== Map3k8, Mitogen-activated protein kinase kinase kinase 8 in Mus musculus [Q07174] ==

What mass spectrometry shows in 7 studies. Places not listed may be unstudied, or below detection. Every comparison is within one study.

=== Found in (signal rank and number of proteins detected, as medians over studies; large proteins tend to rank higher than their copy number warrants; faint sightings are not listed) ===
* spinal cord macrophages; #4500 of 8400 (1 study)
* CD8+ T cells; #5200 of 7900 (1 study)

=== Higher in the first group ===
* LPS and IL-4 (24 h) vs naive — CD19+ B cells sorted from lymph nodes of adult C57BL/6 mice — 1.5-fold (n=3)

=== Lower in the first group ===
* anti-CD40 (40 h) vs naive — B cells purified from lymph nodes of adult C57BL/6 mice — 1.8-fold (n=3)
* anti-IgM + anti-CD40 (40 h) vs naive — B cells purified from lymph nodes of adult C57BL/6 mice — 2.4-fold (n=3)

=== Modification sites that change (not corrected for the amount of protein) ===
* S141 phosphorylation (Q07174): chronic insulin vs untreated, both insulin-stimulated — mouse 3T3-L1 adipocytes differentiated in culture — 1.6-fold lower (n=4)
* S141 phosphorylation (Q07174): JAK2 V617F vs wild-type JAK2, both untreated — mouse Ba/F3 pro-B cells expressing JAK2 — quantified only in WT untreated (n=4)
* S141 phosphorylation (Q07174): 72 h of epiblast-like cell induction vs untreated — mouse embryonic stem cells (E14TG2a) differentiated towards epiblast-like cells — quantified only in 0 min (n=4)
* S141 phosphorylation (Q07174): etoposide (0.5 µM, 4 h) vs untreated — mouse embryonic stem cells grown in SILAC medium — 2-fold higher (n=2)